## Caenorhabditis elegans rpac-19, Probable DNA-directed RNA polymerases I and III subunit RPAC2

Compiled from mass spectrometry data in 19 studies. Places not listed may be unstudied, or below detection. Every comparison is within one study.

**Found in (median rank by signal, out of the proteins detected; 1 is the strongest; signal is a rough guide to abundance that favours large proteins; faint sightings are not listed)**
  gonad: rank 990 of 2500 (1 study)
  whole body: rank 2200 of 5100 (6 studies, 1200 to 3200)
  adult worm: rank 1400 of 2100 (1 study)
  whole animal: rank 2300 of 5200 (2 studies, 2200 to 2300)
  whole organism: rank 2100 of 4100 (6 studies, 880 to 2400)
  young adult: rank 2700 of 4900 (1 study)
  larva: rank 2200 of 3300 (1 study)
  L4 larva: rank 3100 of 6000 (1 study)

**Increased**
  ncl-1 RNAi vs control RNAi at adult day 2, in whole adult Caenorhabditis elegans worms fed E. coli HT115: 2x (n=5)
  ncl-1 RNAi vs control RNAi at adult day 6, in whole adult Caenorhabditis elegans worms fed E. coli HT115: 2.4x (n=5)
  ncl-1 RNAi vs control RNAi at adult day 12, in whole adult Caenorhabditis elegans worms fed E. coli HT115: 3.1x (n=5)

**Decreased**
  adult day 10 vs adult day 1, in single whole adult Caenorhabditis elegans worms: quantified only in Day 1 (n=10)
  adult day 5 vs adult day 1, in single whole adult Caenorhabditis elegans worms: quantified only in Day 1 (n=11)
  added Sip1 vs no added chaperone, in soluble fraction of lysate from non-synchronized hsp-17 deletion Caenorhabditis elegans heated at 37 °C: 1.6x (n=4)
  adult day 12 vs adult day 2, both control RNAi, in whole adult Caenorhabditis elegans worms fed E. coli HT115: 1.9x (n=5)

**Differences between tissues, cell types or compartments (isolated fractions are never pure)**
  gonad vs intestine, single-worm tissue, in Caenorhabditis elegans: 5.2x higher (n=6)
  gonad vs intestine, tissue pooled from five worms, in Caenorhabditis elegans: 2x higher (n=4)